## Hsd17b2, Estradiol 17-beta-dehydrogenase 2 in Mus musculus

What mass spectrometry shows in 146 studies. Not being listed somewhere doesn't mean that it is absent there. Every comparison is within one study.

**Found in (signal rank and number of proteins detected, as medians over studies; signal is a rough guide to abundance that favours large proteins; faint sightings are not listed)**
- proximal colon | #560 of 5900 (1 study)
- colon epithelial cells | #710 of 5800 (4 studies, 270 to 1100)
- distal colon | #740 of 6000 (1 study)
- liver | #680 of 4500 (94 studies, middle half 540 to 940)
- cecum | #660 of 4200 (1 study)
- hepatocytes | #750 of 5300 (4 studies, 440 to 2100)
- intestinal epithelial cells | #900 of 7300 (1 study)
- colon epithelium (Mus musculus with Citrobacter rodentium) | #970 of 6300 (1 study)
- small intestine epithelium | #1000 of 4200 (2 studies, 900 to 1100)
- primary hepatocytes | #1300 of 4900 (2 studies, 630 to 1900)
- large intestine | #1600 of 7300 (1 study)
- colon enterocytes | #740 of 1500 (1 study)
- colon absorptive progenitor cells | #890 of 1600 (1 study)
- cornea | #770 of 1100 (1 study)
- ileum | #1800 of 6100 (1 study)
- small intestine | #2000 of 6900 (1 study)
- colon (Mus musculus with Citrobacter rodentium) | #1700 of 4700 (1 study)
- colon | #1600 of 3700 (10 studies, middle half 1200 to 1800)
- liver-recruited macrophages | #1900 of 4600 (1 study)
- gastric epithelial cells | #1900 of 4400 (1 study)
- intestine | #2600 of 7600 (3 studies, 2300 to 3800)
- intestinal crypts | #2200 of 3800 (2 studies, 2200 to 2300)
- stomach | #3300 of 7700 (3 studies, 3200 to 4900)
- reprogrammed hepatocytes | #2500 of 3800 (1 study)
- kidney tubules | #3500 of 6100 (2 studies, 2900 to 4100)
- kidney | #3900 of 7400 (7 studies, 1700 to 5500)
- jejunum | #3500 of 5400 (3 studies, 2000 to 6400)

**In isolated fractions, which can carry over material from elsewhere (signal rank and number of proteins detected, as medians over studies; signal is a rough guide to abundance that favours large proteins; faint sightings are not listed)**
- liver, nuclear extract | #440 of 6500 (1 study)
- urinary bladder, integral membranes | #300 of 1800 (1 study)
- liver, cytoplasm | #650 of 6600 (1 study)
- liver, mitochondria | #420 of 1900 (6 studies, 320 to 560)
- primary hepatocytes, insoluble fraction | #470 of 2200 (1 study)
- intestine, integral membranes | #500 of 1900 (1 study)
- liver, nucleus | #720 of 2800 (1 study)
- liver, membranes | #810 of 3500 (1 study)
- liver, post-nuclear supernatant | #850 of 3800 (1 study)

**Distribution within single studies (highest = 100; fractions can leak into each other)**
- liver 100, kidney 9, brain 6
- liver 100, kidney 19, brain 11
- liver 100, large intestine 64, stomach 20, small intestine 13, down to kidney 13

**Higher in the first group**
- GATA-2 -77 enhancer mutant vs wild type, in FACS-sorted blood progenitor cells from mice: 2.8-fold (n=3)
- C. rodentium-attached vs non-attached cells, wild-type infection at 6 dpi, in EpCAM+ colonic epithelial cells sorted from distal colon of C57BL/6 mice: 1.5-fold (n=3)
- C. rodentium-attached vs non-attached cells, CRM12 infection at 6 dpi, in EpCAM+ colonic epithelial cells sorted from distal colon of C57BL/6 mice: 1.5-fold (n=3)
- differentiated enterocyte-like state (Wnt inhibition with IWP-2) vs crypt-like state (Wnt stimulation with CHIR99021), in mini-gut organoids grown from mouse Lgr5+ intestinal stem cells in Matrigel: 5.1-fold (n=3)
- differentiated (Wnt inhibition, IWP-2) vs crypt-like (Wnt stimulation, CHIR99021), in mini-gut organoids grown in Matrigel from mouse Lgr5+ intestinal stem cells: 5.1-fold (n=3)
- DEN-induced tumor vs saline-treated liver, in mitochondria isolated from liver of adult C3H/HeJ mice: 2.4-fold (n=8)
- DEN-induced tumor vs nontumor tissue of DEN-treated mice, in mitochondria isolated from liver of adult C3H/HeJ mice: 2.5-fold (n=9)
- HPRT1 DsiRNA lipid nanoparticles vs no lipid nanoparticles, wild type, in liver of mice: 1.5-fold (n=3)
- lanifibranor (30 mg/kg, 21 days) vs vehicle, in liver of female Lal-/- (lysosomal acid lipase-deficient) mice: 1.7-fold (n=4)
- 24 h 2D culture of primary hepatocytes vs whole liver, in primary hepatocytes isolated from liver of adult male C57BL/6NTac mice and 2D-cultured vs liver of adult male C57BL/6NTac mice: 2.2-fold (n=8)

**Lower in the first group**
- wild-type Citrobacter rodentium infection vs uninfected, in intestinal epithelial cells isolated from the colon of mice: 1.4-fold (n=2)
- 4 weeks vs 1 week of age, in kidney of C57BL/6J mice: quantified only in 1 week (n=10)
- CCl4 vs olive oil control, in liver of male C57BL/6 mice: 1.7-fold (n=3)
- 4 weeks vs 1 week of age, in liver of C57BL/6J mice: 1.7-fold (n=10)
- hepatocyte Tsc1 knockout vs wild type, in livers of adult female mice after 24 h fasting: 1.6-fold (n=4)
- hepatocyte Tsc1 knockout with RagA GTP vs wild type, in livers of adult female mice after 24 h fasting: 1.9-fold (n=4)
- Suox knockout vs wild type, in liver of mice: 1.6-fold (n=5)
- high-fat diet vs regular chow diet, 6 months, in liver of Ldlr-deficient mice: 1.9-fold (n=6)
- liver-specific Lonp1 knockout vs wild type, in liver of mice: 4.2-fold (n=3)
- old (19-21 months) vs young adult (3-4 months), in liver of mice: 1.7-fold (n=5)
- long-acting glucagon analogue vs vehicle, chow diet, in liver of mice: 5.8-fold (n=4)
- long-acting glucagon analogue vs vehicle, wild type on high-fat diet, in liver of mice: 4.5-fold (n=4)
- high-fat diet vs normal chow diet, in liver of mice: 1.8-fold (n=8)
- treated vs untreated, in proximal colon of mice: 1.6-fold (n=8)

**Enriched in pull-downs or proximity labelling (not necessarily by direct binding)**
- probe 3ha-labelled enrichment vs no-probe control, in streptavidin enrichments from pieces of mouse liver incubated with clickable probes: 2.2-fold (n=6)

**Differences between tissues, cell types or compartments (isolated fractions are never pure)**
- villi vs crypts, both pair-fed, in Mus musculus: 4.4-fold higher (n=7)
- kidney vs brain, in Mus musculus: 1.7-fold higher (n=2)
- kidney vs liver, ZT4, in Mus musculus nuclear extract: 66-fold lower (n=3)
- kidney vs liver, ZT7, in Mus musculus nuclear extract: 54-fold lower (n=3)
- kidney vs liver, ZT10, in Mus musculus nuclear extract: 53-fold lower (n=3)
- liver vs brain, in Mus musculus: 16-fold higher (n=2)
- liver vs brain, in Mus musculus: 9-fold higher (n=2)
- epithelial cell-enriched fraction vs whole jejunum tissue, in Mus musculus: 2-fold higher (n=9)